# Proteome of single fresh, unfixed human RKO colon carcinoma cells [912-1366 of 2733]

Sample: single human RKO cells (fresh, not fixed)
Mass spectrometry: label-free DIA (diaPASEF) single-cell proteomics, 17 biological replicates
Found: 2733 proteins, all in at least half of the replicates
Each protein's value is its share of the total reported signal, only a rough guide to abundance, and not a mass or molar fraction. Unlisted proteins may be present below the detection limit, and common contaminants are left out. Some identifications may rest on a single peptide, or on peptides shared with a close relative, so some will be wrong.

gene,protein,share (%),found_in
HSD17B12,Very-long-chain 3-oxoacyl-CoA reductase,0.022,17/17
NOP16,Nucleolar protein 16,0.022,17/17
DRAP1,Dr1-associated corepressor,0.022,17/17
ARPC1A,Actin-related protein 2/3 complex subunit 1A,0.022,17/17
TRIP10,Cdc42-interacting protein 4,0.022,17/17
HLA-A,"HLA class I histocompatibility antigen, A alpha chain",0.022,17/17
TTC1,Tetratricopeptide repeat protein 1,0.022,16/17
CDV3,Protein CDV3 homolog,0.022,17/17
JCHAIN,Immunoglobulin J chain,0.022,16/17
CHMP2A,Charged multivesicular body protein 2a,0.022,16/17
GNAS,Guanine nucleotide-binding protein G(s) subunit alpha isoforms short,0.022,17/17
ADH5,Alcohol dehydrogenase class-3,0.022,17/17
PPP1CA,Serine/threonine-protein phosphatase PP1-alpha catalytic subunit,0.022,17/17
TYMS,Thymidylate synthase,0.022,16/17
SEC61A2,Protein transport protein Sec61 subunit alpha isoform 2,0.022,17/17
FLII,Protein flightless-1 homolog,0.022,17/17
DDX54,ATP-dependent RNA helicase DDX54,0.022,17/17
TP53RK,EKC/KEOPS complex subunit TP53RK,0.022,17/17
MANF,Mesencephalic astrocyte-derived neurotrophic factor,0.022,17/17
HMGN2,Non-histone chromosomal protein HMG-17,0.022,17/17
USP7,Ubiquitin carboxyl-terminal hydrolase 7,0.022,17/17
CBR1,Carbonyl reductase [NADPH] 1,0.022,17/17
CAT,Catalase,0.022,17/17
AP1B1,AP-1 complex subunit beta-1,0.022,16/17
PFDN6,Prefoldin subunit 6,0.022,17/17
BYSL,Bystin,0.022,17/17
RNPS1,RNA-binding protein with serine-rich domain 1,0.022,17/17
EIF2B2,Translation initiation factor eIF2B subunit beta,0.022,17/17
TOMM34,Mitochondrial import receptor subunit TOM34,0.021,17/17
RAD23A,UV excision repair protein RAD23 homolog A,0.021,13/17
SHMT2,"Serine hydroxymethyltransferase, mitochondrial",0.021,17/17
CAPN1,Calpain-1 catalytic subunit,0.021,17/17
PPM1G,Protein phosphatase 1G,0.021,17/17
CHMP3,Charged multivesicular body protein 3,0.021,15/17
RBM14,RNA-binding protein 14,0.021,17/17
STRAP,Serine-threonine kinase receptor-associated protein,0.021,17/17
CDC73,Parafibromin,0.021,17/17
EML4,Echinoderm microtubule-associated protein-like 4,0.021,17/17
RSU1,Ras suppressor protein 1,0.021,17/17
CCAR1,Cell division cycle and apoptosis regulator protein 1,0.021,17/17
TIMM8B,Mitochondrial import inner membrane translocase subunit Tim8 B,0.021,17/17
AIMP2,Aminoacyl tRNA synthase complex-interacting multifunctional protein 2,0.021,17/17
IQGAP1,Ras GTPase-activating-like protein IQGAP1,0.021,17/17
HSPA14,Heat shock 70 kDa protein 14,0.021,17/17
ATOX1,Copper transport protein ATOX1,0.021,17/17
RPS6KA3,Ribosomal protein S6 kinase alpha-3,0.021,17/17
MAD2L1,Mitotic spindle assembly checkpoint protein MAD2A,0.021,17/17
SRSF5,Serine/arginine-rich splicing factor 5,0.021,17/17
LMAN2,Vesicular integral-membrane protein VIP36,0.021,14/17
YWHAG,14-3-3 protein gamma,0.021,17/17
HNRNPA0,Heterogeneous nuclear ribonucleoprotein A0,0.021,17/17
MTDH,Protein LYRIC,0.021,17/17
PRPF8,Pre-mRNA-processing-splicing factor 8,0.021,17/17
H2AZ1/H2AZ2,Histone H2A.Z,0.021,17/17
TMED10,Transmembrane emp24 domain-containing protein 10,0.021,17/17
LSM8,U6 snRNA-associated Sm-like protein LSm8,0.021,17/17
PRKAG1,5'-AMP-activated protein kinase subunit gamma-1,0.021,17/17
PSMD1,26S proteasome non-ATPase regulatory subunit 1,0.021,17/17
PDCD6IP,Programmed cell death 6-interacting protein,0.021,17/17
ELOC,Elongin-C,0.021,17/17
CELF1,CUGBP Elav-like family member 1,0.021,17/17
ATP5PB,"ATP synthase peripheral stalk subunit b, mitochondrial",0.021,17/17
PAFAH1B2,Platelet-activating factor acetylhydrolase IB subunit alpha2,0.021,17/17
SPCS3,Signal peptidase complex subunit 3,0.021,15/17
FOXK1,Forkhead box protein K1,0.021,17/17
CNP,"2',3'-cyclic-nucleotide 3'-phosphodiesterase",0.021,17/17
SURF6,Surfeit locus protein 6,0.021,15/17
MAP2K3,Dual specificity mitogen-activated protein kinase kinase 3,0.021,17/17
EIF2A,Eukaryotic translation initiation factor 2A,0.021,17/17
PGAM1,Phosphoglycerate mutase 1,0.02,17/17
BCAP31,B-cell receptor-associated protein 31,0.02,17/17
HK2,Hexokinase-2,0.02,17/17
PBDC1,Protein PBDC1,0.02,17/17
VRK1,Serine/threonine-protein kinase VRK1,0.02,17/17
NAP1L4,Nucleosome assembly protein 1-like 4,0.02,17/17
UFC1,Ubiquitin-fold modifier-conjugating enzyme 1,0.02,17/17
SNRNP200,U5 small nuclear ribonucleoprotein 200 kDa helicase,0.02,17/17
ADRM1,Proteasomal ubiquitin receptor ADRM1,0.02,17/17
DHCR24,Delta(24)-sterol reductase,0.02,16/17
GOT2,"Aspartate aminotransferase, mitochondrial",0.02,17/17
BOLA2,BolA-like protein 2,0.02,17/17
PSMD3,26S proteasome non-ATPase regulatory subunit 3,0.02,17/17
ARF5,ADP-ribosylation factor 5,0.02,17/17
PLP2,Proteolipid protein 2,0.02,17/17
S100A2,Protein S100-A2,0.02,12/17
UQCRC1,"Cytochrome b-c1 complex subunit 1, mitochondrial",0.02,17/17
HMGN1,Non-histone chromosomal protein HMG-14,0.02,17/17
PUS1,Pseudouridylate synthase 1 homolog,0.02,17/17
ATP6V1E1,V-type proton ATPase subunit E 1,0.02,17/17
CYRIB,CYFIP-related Rac1 interactor B,0.02,17/17
GET3,ATPase GET3,0.02,17/17
FAM136A,Protein FAM136A,0.02,16/17
CCAR2,Cell cycle and apoptosis regulator protein 2,0.02,17/17
BCLAF1,Bcl-2-associated transcription factor 1,0.02,17/17
SPOUT1,28S rRNA (uridine-N(3))-methyltransferase,0.02,17/17
CFL2,Cofilin-2,0.02,17/17
TRA2B,Transformer-2 protein homolog beta,0.02,17/17
CPNE1,Copine-1,0.02,17/17
RBM3,RNA-binding protein 3,0.02,17/17
SF3B6,Splicing factor 3B subunit 6,0.02,15/17
FAM98A,Protein FAM98A,0.02,17/17
ELP1,Elongator complex protein 1,0.02,17/17
DDX47,Probable ATP-dependent RNA helicase DDX47,0.02,17/17
ECHS1,"Enoyl-CoA hydratase, mitochondrial",0.02,17/17
ZNRD2,Protein ZNRD2,0.02,16/17
AP2B1,AP-2 complex subunit beta,0.02,17/17
GSPT2,Eukaryotic peptide chain release factor GTP-binding subunit ERF3B,0.02,17/17
MTAP,S-methyl-5'-thioadenosine phosphorylase,0.02,17/17
PFAS,Phosphoribosylformylglycinamidine synthase,0.02,17/17
UFM1,Ubiquitin-fold modifier 1,0.02,17/17
PGM2,Phosphopentomutase,0.02,17/17
FAM120A,Constitutive coactivator of PPAR-gamma-like protein 1,0.02,17/17
SCAF4,SR-related and CTD-associated factor 4,0.02,17/17
REXO2,"Oligoribonuclease, mitochondrial",0.02,15/17
DNAJC7,DnaJ homolog subfamily C member 7,0.02,17/17
CUTA,Protein CutA,0.02,16/17
RRM2,Ribonucleoside-diphosphate reductase subunit M2,0.02,17/17
PAK2,Serine/threonine-protein kinase PAK 2,0.019,17/17
ACTR1A,Alpha-centractin,0.019,17/17
SPR,Sepiapterin reductase,0.019,17/17
RBM17,Splicing factor 45,0.019,17/17
ABI1,Abl interactor 1,0.019,17/17
GANAB,Neutral alpha-glucosidase AB,0.019,17/17
BUD31,Protein BUD31 homolog,0.019,17/17
SRSF10,Serine/arginine-rich splicing factor 10,0.019,17/17
YBX3,Y-box-binding protein 3,0.019,17/17
CPA4,Carboxypeptidase A4,0.019,14/17
TPT1,Translationally-controlled tumor protein,0.019,17/17
LARP1,La-related protein 1,0.019,17/17
SRPK2,SRSF protein kinase 2,0.019,15/17
DDX39A,ATP-dependent RNA helicase DDX39A,0.019,17/17
KIF2A,Kinesin-like protein KIF2A,0.019,17/17
NXF1,Nuclear RNA export factor 1,0.019,17/17
RFC2,Replication factor C subunit 2,0.019,17/17
VPS35,Vacuolar protein sorting-associated protein 35,0.019,17/17
BTF3,Transcription factor BTF3,0.019,17/17
PSME1,Proteasome activator complex subunit 1,0.019,17/17
TMEM109,Voltage-gated monoatomic cation channel TMEM109,0.019,17/17
RAMAC,RNA guanine-N7 methyltransferase activating subunit,0.019,10/17
PAIP1,Polyadenylate-binding protein-interacting protein 1,0.019,14/17
NEDD8,Ubiquitin-like protein NEDD8,0.019,17/17
PMM2,Phosphomannomutase 2,0.019,17/17
MRRF,"Ribosome-recycling factor, mitochondrial",0.019,17/17
OPA1,"Dynamin-like GTPase OPA1, mitochondrial",0.019,16/17
NDUFA4,Cytochrome c oxidase subunit NDUFA4,0.019,16/17
PSMA3,Proteasome subunit alpha type-3,0.019,17/17
PTPA,Serine/threonine-protein phosphatase 2A activator,0.019,17/17
PFN2,Profilin-2,0.019,17/17
NUDT5,ADP-sugar pyrophosphatase,0.019,17/17
RAB2A,Ras-related protein Rab-2A,0.019,17/17
POP1,Ribonucleases P/MRP protein subunit POP1,0.019,17/17
RASA2,Ras GTPase-activating protein 2,0.019,13/17
GSTM1,Glutathione S-transferase Mu 1,0.019,17/17
COA7,Cytochrome c oxidase assembly factor 7,0.019,14/17
ARL6IP4,ADP-ribosylation factor-like protein 6-interacting protein 4,0.019,12/17
PMPCA,Mitochondrial-processing peptidase subunit alpha,0.019,17/17
CLNS1A,Methylosome subunit pICln,0.019,17/17
VDAC1,Non-selective voltage-gated ion channel VDAC1,0.019,17/17
ACTN1,Alpha-actinin-1,0.019,17/17
PTPN1,Tyrosine-protein phosphatase non-receptor type 1,0.019,17/17
SRSF4,Serine/arginine-rich splicing factor 4,0.019,17/17
DLD,"Dihydrolipoyl dehydrogenase, mitochondrial",0.019,17/17
RPS17,Small ribosomal subunit protein eS17,0.019,17/17
HNRNPUL1,Heterogeneous nuclear ribonucleoprotein U-like protein 1,0.019,17/17
ACTL6B,Actin-like protein 6B,0.019,15/17
BST2,Bone marrow stromal antigen 2,0.019,13/17
RPA1,Replication protein A 70 kDa DNA-binding subunit,0.019,17/17
ATP5PD,"ATP synthase peripheral stalk subunit d, mitochondrial",0.019,16/17
GSS,Glutathione synthetase,0.019,17/17
PGRMC2,Membrane-associated progesterone receptor component 2,0.019,15/17
NFIA,Nuclear factor 1 A-type,0.019,17/17
MAP4,Microtubule-associated protein 4,0.019,17/17
TRAPPC5,Trafficking protein particle complex subunit 5,0.019,17/17
CRKL,Crk-like protein,0.019,17/17
USP10,Ubiquitin carboxyl-terminal hydrolase 10,0.019,17/17
CCDC154,Coiled-coil domain-containing protein 154,0.019,12/17
NCBP1,Nuclear cap-binding protein subunit 1,0.019,17/17
PPP1CC,Serine/threonine-protein phosphatase PP1-gamma catalytic subunit,0.019,17/17
MRPS28,Small ribosomal subunit protein bS1m,0.018,17/17
TLN1,Talin-1,0.018,17/17
SSB,Lupus La protein,0.018,17/17
NFKB1,Nuclear factor NF-kappa-B p105 subunit,0.018,17/17
METAP1,Methionine aminopeptidase 1,0.018,17/17
COX7A2,"Cytochrome c oxidase subunit 7A2, mitochondrial",0.018,17/17
DNAJB6,DnaJ homolog subfamily B member 6,0.018,17/17
METTL16,RNA N(6)-adenosine-methyltransferase METTL16,0.018,17/17
COPG1,Coatomer subunit gamma-1,0.018,17/17
CDK9,Cyclin-dependent kinase 9,0.018,17/17
GLOD4,Glyoxalase domain-containing protein 4,0.018,17/17
CYFIP1,Cytoplasmic FMR1-interacting protein 1,0.018,17/17
TARDBP,TAR DNA-binding protein 43,0.018,17/17
TCERG1,Transcription elongation regulator 1,0.018,16/17
DIABLO,Diablo IAP-binding mitochondrial protein,0.018,16/17
PTK2,Focal adhesion kinase 1,0.018,17/17
SUPT6H,Transcription elongation factor SPT6,0.018,17/17
PMPCB,Mitochondrial-processing peptidase subunit beta,0.018,17/17
CD44,CD44 antigen,0.018,17/17
RABL6,Rab-like protein 6,0.018,17/17
MYCBP,c-Myc-binding protein,0.018,16/17
SMARCA5,SWI/SNF-related matrix-associated actin-dependent regulator of chromatin subfamily A member 5,0.018,17/17
EMG1,Ribosomal RNA small subunit methyltransferase NEP1,0.018,17/17
OCRL,Inositol polyphosphate 5-phosphatase OCRL,0.018,17/17
G6PD,Glucose-6-phosphate 1-dehydrogenase,0.018,17/17
CD59,CD59 glycoprotein,0.018,14/17
POLR2L,"DNA-directed RNA polymerases I, II, and III subunit RPABC5",0.018,12/17
CTBP1,C-terminal-binding protein 1,0.018,16/17
NOP58,Nucleolar protein 58,0.018,17/17
TAF15,TATA-binding protein-associated factor 2N,0.018,16/17
WDR77,Methylosome protein WDR77,0.018,16/17
DYNC1LI1,Cytoplasmic dynein 1 light intermediate chain 1,0.018,17/17
SPTAN1,"Spectrin alpha chain, non-erythrocytic 1",0.018,17/17
UTP25,U3 small nucleolar RNA-associated protein 25 homolog,0.018,17/17
SUGT1,Protein SGT1 homolog,0.018,17/17
SRPRB,Signal recognition particle receptor subunit beta,0.018,17/17
SF3A3,Splicing factor 3A subunit 3,0.018,17/17
NCOA5,Nuclear receptor coactivator 5,0.018,15/17
SMTN,Smoothelin,0.018,17/17
UBAP2L,Ubiquitin-associated protein 2-like,0.018,17/17
H1-10,Histone H1.10,0.018,17/17
PPIL1,Peptidyl-prolyl cis-trans isomerase-like 1,0.018,16/17
CA2,Carbonic anhydrase 2,0.018,17/17
IK,Protein Red,0.018,15/17
LSM14A,Protein LSM14 homolog A,0.018,17/17
PTGR1,Prostaglandin reductase 1,0.018,17/17
KIF13B,Kinesin-like protein KIF13B,0.018,14/17
PRPF3,U4/U6 small nuclear ribonucleoprotein Prp3,0.018,17/17
OSGEP,tRNA N6-adenosine threonylcarbamoyltransferase,0.018,17/17
ANXA11,Annexin A11,0.018,17/17
TOP2B,DNA topoisomerase 2-beta,0.018,17/17
GIGYF2,GRB10-interacting GYF protein 2,0.018,17/17
ECM1,Extracellular matrix protein 1,0.018,10/17
RAP2C,Ras-related protein Rap-2c,0.018,14/17
ATP6V1B2,"V-type proton ATPase subunit B, brain isoform",0.018,17/17
SRRM2,Serine/arginine repetitive matrix protein 2,0.018,17/17
RAB6A,Ras-related protein Rab-6A,0.018,17/17
ERP29,Endoplasmic reticulum resident protein 29,0.018,17/17
MECP2,Methyl-CpG-binding protein 2,0.017,14/17
RTF1,RNA polymerase-associated protein RTF1 homolog,0.017,17/17
GGCT,Gamma-glutamylcyclotransferase,0.017,17/17
ILK,Scaffold protein ILK,0.017,17/17
NMT1,Glycylpeptide N-tetradecanoyltransferase 1,0.017,17/17
ACACA,Acetyl-CoA carboxylase 1,0.017,17/17
ACAT2,"Acetyl-CoA acetyltransferase, cytosolic",0.017,17/17
CHMP1A,Charged multivesicular body protein 1a,0.017,14/17
PHF6,PHD finger protein 6,0.017,16/17
LAMP2,Lysosome-associated membrane glycoprotein 2,0.017,15/17
MKI67,Proliferation marker protein Ki-67,0.017,17/17
PSMG1,Proteasome assembly chaperone 1,0.017,17/17
HGH1,Protein HGH1 homolog,0.017,17/17
NSF,Vesicle-fusing ATPase,0.017,17/17
PIP4K2C,Phosphatidylinositol 5-phosphate 4-kinase type-2 gamma,0.017,17/17
GMPR2,GMP reductase 2,0.017,15/17
USP5,Ubiquitin carboxyl-terminal hydrolase 5,0.017,17/17
TMEM43,Transmembrane protein 43,0.017,17/17
POLR2F,"DNA-directed RNA polymerases I, II, and III subunit RPABC2",0.017,14/17
MRPL12,Large ribosomal subunit protein bL12m,0.017,17/17
RAD18,E3 ubiquitin-protein ligase RAD18,0.017,16/17
C11orf98,Uncharacterized protein C11orf98,0.017,17/17
TRMT10C,tRNA methyltransferase 10 homolog C,0.017,17/17
UPF1,Regulator of nonsense transcripts 1,0.017,17/17
ENSEMBL:ENSBTAP00000034412,taurus) similar to C4b-binding protein alpha chain,0.017,16/17
TRIR,Telomerase RNA component interacting RNase,0.017,16/17
MAT2B,Methionine adenosyltransferase 2 subunit beta,0.017,17/17
RCN1,Reticulocalbin-1,0.017,17/17
POR,NADPH--cytochrome P450 reductase,0.017,14/17
CD9,CD9 antigen,0.017,13/17
NSFL1C,NSFL1 cofactor p47,0.017,16/17
CHCHD3,MICOS complex subunit MIC19,0.017,17/17
DSTN,Destrin,0.017,17/17
PAF1,RNA polymerase II-associated factor 1 homolog,0.017,17/17
COPS6,COP9 signalosome complex subunit 6,0.017,17/17
THYN1,Thymocyte nuclear protein 1,0.017,16/17
EIF2AK2,"Interferon-induced, double-stranded RNA-activated protein kinase",0.017,17/17
IDE,Insulin-degrading enzyme,0.017,14/17
DYNC1LI2,Cytoplasmic dynein 1 light intermediate chain 2,0.017,17/17
CHRAC1,Chromatin accessibility complex protein 1,0.017,17/17
ILKAP,Integrin-linked kinase-associated serine/threonine phosphatase 2C,0.017,17/17
SCD,Stearoyl-CoA desaturase,0.017,10/17
HSD17B4,Peroxisomal multifunctional enzyme type 2,0.017,17/17
BLVRA,Biliverdin reductase A,0.017,17/17
PYGM,"Glycogen phosphorylase, muscle form",0.017,17/17
HADH,"Hydroxyacyl-coenzyme A dehydrogenase, mitochondrial",0.017,16/17
SEC61A1,Protein transport protein Sec61 subunit alpha isoform 1,0.017,17/17
DPM1,Dolichol-phosphate mannosyltransferase subunit 1,0.017,16/17
TMEM33,Transmembrane protein 33,0.017,16/17
GTPBP1,GTP-binding protein 1,0.017,17/17
OGFR,Opioid growth factor receptor,0.017,17/17
NCK2,Cytoplasmic protein NCK2,0.017,9/17
PBK,Lymphokine-activated killer T-cell-originated protein kinase,0.017,17/17
ESD,S-formylglutathione hydrolase,0.017,16/17
CCNK,Cyclin-K,0.017,17/17
FKBP3,Peptidyl-prolyl cis-trans isomerase FKBP3,0.017,17/17
NPEPPS,Puromycin-sensitive aminopeptidase,0.017,17/17
AFG2A,ATPase family gene 2 protein homolog A,0.017,14/17
PDCD5,Programmed cell death protein 5,0.017,17/17
DRG2,Developmentally-regulated GTP-binding protein 2,0.017,17/17
ATP5PF,"ATP synthase peripheral stalk subunit F6, mitochondrial",0.017,17/17
CDC123,Translation initiation factor eIF2 assembly protein,0.017,17/17
ENY2,Transcription and mRNA export factor ENY2,0.017,17/17
NUP88,Nuclear pore complex protein Nup88,0.017,16/17
FH,"Fumarate hydratase, mitochondrial",0.017,17/17
SMU1,WD40 repeat-containing protein SMU1,0.017,17/17
EBNA1BP2,Probable rRNA-processing protein EBP2,0.016,17/17
HP1BP3,Heterochromatin protein 1-binding protein 3,0.016,17/17
POLR2B,DNA-directed RNA polymerase II subunit RPB2,0.016,17/17
COASY,Bifunctional coenzyme A synthase,0.016,17/17
ENSA,Alpha-endosulfine,0.016,17/17
POLR2E,"DNA-directed RNA polymerases I, II, and III subunit RPABC1",0.016,17/17
VAPA,Vesicle-associated membrane protein-associated protein A,0.016,17/17
SSR4,Translocon-associated protein subunit delta,0.016,17/17
TRIM25,E3 ubiquitin/ISG15 ligase TRIM25,0.016,17/17
UQCRB,Cytochrome b-c1 complex subunit 7,0.016,17/17
MYBBP1A,Myb-binding protein 1A,0.016,17/17
PGK2,Phosphoglycerate kinase 2,0.016,17/17
BCCIP,BRCA2 and CDKN1A-interacting protein,0.016,17/17
URB1,Nucleolar pre-ribosomal-associated protein 1,0.016,15/17
SMAD2,Mothers against decapentaplegic homolog 2,0.016,16/17
RPN2,Dolichyl-diphosphooligosaccharide--protein glycosyltransferase subunit 2,0.016,17/17
AFG3L2,Mitochondrial inner membrane m-AAA protease component AFG3L2,0.016,15/17
RELA,Transcription factor p65,0.016,17/17
DDX50,ATP-dependent RNA helicase DDX50,0.016,17/17
NDUFAF2,NADH dehydrogenase [ubiquinone] 1 alpha subcomplex assembly factor 2,0.016,17/17
SEC23A,Protein transport protein Sec23A,0.016,17/17
FDXR,"NADPH:adrenodoxin oxidoreductase, mitochondrial",0.016,16/17
RPL37A,Large ribosomal subunit protein eL43,0.016,17/17
COX7C,"Cytochrome c oxidase subunit 7C, mitochondrial",0.016,10/17
TOMM40,Mitochondrial import receptor subunit TOM40 homolog,0.016,17/17
HYPK,Huntingtin-interacting protein K,0.016,17/17
ALDH9A1,4-trimethylaminobutyraldehyde dehydrogenase,0.016,17/17
SH3BGRL3,SH3 domain-binding glutamic acid-rich-like protein 3,0.016,17/17
HTATIP2,Protein HTATIP2,0.016,16/17
PNPT1,"Polyribonucleotide nucleotidyltransferase 1, mitochondrial",0.016,16/17
NAA25,"N-alpha-acetyltransferase 25, NatB auxiliary subunit",0.016,17/17
MOB1B/MOB1A,MOB kinase activator 1B,0.016,17/17
PITPNB,Phosphatidylinositol transfer protein beta isoform,0.016,17/17
PSME2,Proteasome activator complex subunit 2,0.016,17/17
TRAF2,TNF receptor-associated factor 2,0.016,16/17
ARHGEF1,Rho guanine nucleotide exchange factor 1,0.016,17/17
URI1,Unconventional prefoldin RPB5 interactor 1,0.016,14/17
TIMM8A,Mitochondrial import inner membrane translocase subunit Tim8 A,0.016,17/17
EFL1,Elongation factor-like GTPase 1,0.016,17/17
CEP112,Centrosomal protein of 112 kDa,0.016,11/17
IPO5,Importin-5,0.016,17/17
GOT1,"Aspartate aminotransferase, cytoplasmic",0.016,16/17
GNA11,Guanine nucleotide-binding protein subunit alpha-11,0.016,17/17
TMEM70,"Transmembrane protein 70, mitochondrial",0.016,17/17
SCRIB,Protein scribble homolog,0.016,17/17
DDX27,Probable ATP-dependent RNA helicase DDX27,0.016,17/17
PSMB5,Proteasome subunit beta type-5,0.016,17/17
GTF3C5,General transcription factor 3C polypeptide 5,0.016,17/17
RHOG,Rho-related GTP-binding protein RhoG,0.016,16/17
QNG1,Queuosine 5'-phosphate N-glycosylase/hydrolase,0.016,15/17
PRKAA1,5'-AMP-activated protein kinase catalytic subunit alpha-1,0.016,16/17
RNF40,E3 ubiquitin-protein ligase BRE1B,0.016,17/17
SH3GLB2,Endophilin-B2,0.016,15/17
ARMC6,Armadillo repeat-containing protein 6,0.016,16/17
AKR1A1,Aldo-keto reductase family 1 member A1,0.016,17/17
NAA35,"N-alpha-acetyltransferase 35, NatC auxiliary subunit",0.016,16/17
OTUB1,Ubiquitin thioesterase OTUB1,0.016,17/17
MTHFD1L,"Monofunctional C1-tetrahydrofolate synthase, mitochondrial",0.016,17/17
MOV10,Helicase MOV-10,0.016,17/17
SLK,STE20-like serine/threonine-protein kinase,0.016,15/17
GUF1,"Translation factor GUF1, mitochondrial",0.016,10/17
ACADM,"Medium-chain specific acyl-CoA dehydrogenase, mitochondrial",0.016,16/17
HDLBP,Vigilin,0.016,17/17
CAPRIN1,Caprin-1,0.016,17/17
DNAAF5,Dynein axonemal assembly factor 5,0.016,17/17
LMNB1,Lamin-B1,0.016,17/17
DCTN3,Dynactin subunit 3,0.016,16/17
SUPT5H,Transcription elongation factor SPT5,0.016,16/17
RPRD1A,Regulation of nuclear pre-mRNA domain-containing protein 1A,0.016,17/17
STAT1,Signal transducer and activator of transcription 1-alpha/beta,0.016,17/17
RIC8A,Chaperone Ric-8A,0.016,17/17
PDCD6,Programmed cell death protein 6,0.015,17/17
C1QBP,"Complement component 1 Q subcomponent-binding protein, mitochondrial",0.015,17/17
MACF1,"Microtubule-actin cross-linking factor 1, isoforms 1/2/3/4/5",0.015,17/17
OCIAD1,OCIA domain-containing protein 1,0.015,13/17
UNC45A,Protein unc-45 homolog A,0.015,17/17
CHD4,Chromodomain-helicase-DNA-binding protein 4,0.015,17/17
EXOSC7,Exosome complex component RRP42,0.015,14/17
CHMP4B,Charged multivesicular body protein 4b,0.015,17/17
GLUD1,"Glutamate dehydrogenase 1, mitochondrial",0.015,17/17
VDAC3,Non-selective voltage-gated ion channel VDAC3,0.015,17/17
BRIX1,Ribosome biogenesis protein BRX1 homolog,0.015,17/17
CBX3,Chromobox protein homolog 3,0.015,17/17
SERPINB8,Serpin B8,0.015,16/17
DIMT1,Dimethyladenosine transferase,0.015,17/17
COPS2,COP9 signalosome complex subunit 2,0.015,17/17
CCDC22,Coiled-coil domain-containing protein 22,0.015,14/17
TTLL12,Tubulin--tyrosine ligase-like protein 12,0.015,17/17
SHC1,SHC-transforming protein 1,0.015,16/17
TAGLN2,Transgelin-2,0.015,17/17
WDR18,WD repeat-containing protein 18,0.015,16/17
PHAX,Phosphorylated adapter RNA export protein,0.015,17/17
NIPSNAP1,Protein NipSnap homolog 1,0.015,15/17
USP47,Ubiquitin carboxyl-terminal hydrolase 47,0.015,12/17
VCL,Vinculin,0.015,17/17
BOP1,Ribosome biogenesis protein BOP1,0.015,17/17
NDUFAF3,NADH dehydrogenase [ubiquinone] 1 alpha subcomplex assembly factor 3,0.015,13/17
SGTA,Small glutamine-rich tetratricopeptide repeat-containing protein alpha,0.015,16/17
GNL2,Nucleolar GTP-binding protein 2,0.015,17/17
CPSF7,Cleavage and polyadenylation specificity factor subunit 7,0.015,17/17
ME2,"NAD-dependent malic enzyme, mitochondrial",0.015,17/17
GDI1,Rab GDP dissociation inhibitor alpha,0.015,16/17
SEC23B,Protein transport protein Sec23B,0.015,17/17
MRS2,"Magnesium transporter MRS2 homolog, mitochondrial",0.015,16/17
CTU1,Cytoplasmic tRNA 2-thiolation protein 1,0.015,17/17
SMS,Spermine synthase,0.015,16/17
CPOX,"Oxygen-dependent coproporphyrinogen-III oxidase, mitochondrial",0.015,17/17
NAA20,N-alpha-acetyltransferase 20,0.015,17/17
CEL,Bile salt-activated lipase,0.015,16/17
PPP2CA,Serine/threonine-protein phosphatase 2A catalytic subunit alpha isoform,0.015,17/17
SAMHD1,Deoxynucleoside triphosphate triphosphohydrolase SAMHD1,0.015,17/17
KLC1,Kinesin light chain 1,0.015,17/17
AARSD1,Alanyl-tRNA editing protein Aarsd1,0.015,17/17
TPM2,Tropomyosin beta chain,0.015,13/17
NFKB2,Nuclear factor NF-kappa-B p100 subunit,0.015,17/17
POLR1C,DNA-directed RNA polymerases I and III subunit RPAC1,0.015,17/17
GNG12,Guanine nucleotide-binding protein G(I)/G(S)/G(O) subunit gamma-12,0.015,17/17
DPY30,Protein dpy-30 homolog,0.015,17/17
LRPAP1,Alpha-2-macroglobulin receptor-associated protein,0.015,16/17
SEPTIN9,Septin-9,0.015,17/17
GMFB,Glia maturation factor beta,0.015,17/17
ATP6V1G1,V-type proton ATPase subunit G 1,0.015,17/17
NAPA,Alpha-soluble NSF attachment protein,0.015,17/17
AFAP1,Actin filament-associated protein 1,0.015,10/17
AP1G1,AP-1 complex subunit gamma-1,0.015,17/17
GAPVD1,GTPase-activating protein and VPS9 domain-containing protein 1,0.015,17/17
TRNT1,"CCA tRNA nucleotidyltransferase 1, mitochondrial",0.015,17/17
IMMT,MICOS complex subunit MIC60,0.015,17/17
SNX12,Sorting nexin-12,0.015,14/17
TRMT61A,tRNA (adenine(58)-N(1))-methyltransferase catalytic subunit TRMT61A,0.015,17/17
ECHDC1,Ethylmalonyl-CoA decarboxylase,0.015,17/17
SPHK1,Sphingosine kinase 1,0.015,16/17
TOP2A,DNA topoisomerase 2-alpha,0.015,17/17
DNAJC9,DnaJ homolog subfamily C member 9,0.015,17/17
MYDGF,Myeloid-derived growth factor,0.015,16/17
CSTF3,Cleavage stimulation factor subunit 3,0.015,17/17
OXCT1,"Succinyl-CoA:3-ketoacid coenzyme A transferase 1, mitochondrial",0.015,17/17
C8orf33,UPF0488 protein C8orf33,0.015,14/17
CORO2A,Coronin-2A,0.015,17/17
NHERF1,Na(+)/H(+) exchange regulatory cofactor NHE-RF1,0.015,17/17
VPS29,Vacuolar protein sorting-associated protein 29,0.015,13/17
PSMA6,Proteasome subunit alpha type-6,0.015,17/17
RBM28,RNA-binding protein 28,0.015,17/17
PELO,Protein pelota homolog,0.015,17/17
BAZ1B,Tyrosine-protein kinase BAZ1B,0.015,17/17
ENDOG,"Endonuclease G, mitochondrial",0.015,17/17
ARGLU1,Arginine and glutamate-rich protein 1,0.015,15/17
SRXN1,Sulfiredoxin-1,0.015,15/17
CPSF2,Cleavage and polyadenylation specificity factor subunit 2,0.015,12/17
MPST,3-mercaptopyruvate sulfurtransferase,0.015,10/17
CBX5,Chromobox protein homolog 5,0.014,16/17
GNG10,Guanine nucleotide-binding protein G(I)/G(S)/G(O) subunit gamma-10,0.014,17/17
SF3A2,Splicing factor 3A subunit 2,0.014,17/17